## Arabidopsis thaliana SGS3 Protein SUPPRESSOR OF GENE SILENCING 3 [Q9LDX1]

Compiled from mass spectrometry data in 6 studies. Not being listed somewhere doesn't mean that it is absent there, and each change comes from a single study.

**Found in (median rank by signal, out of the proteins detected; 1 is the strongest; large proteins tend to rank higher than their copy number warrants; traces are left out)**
- cell suspension culture; no. 1900 of 4800 (1 study)
- mature pollen; no. 1900 of 3700 (1 study)
- root; no. 3400 of 7800 (2 studies, 2500 to 4200)
- whole plant; no. 5100 of 10000 (1 study)

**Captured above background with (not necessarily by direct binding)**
- PININ-TurboID vs TurboID-YFP control, in streptavidin pull-downs from 10-day-old Arabidopsis thaliana seedlings: quantified only in PININ-TurboID (n=3)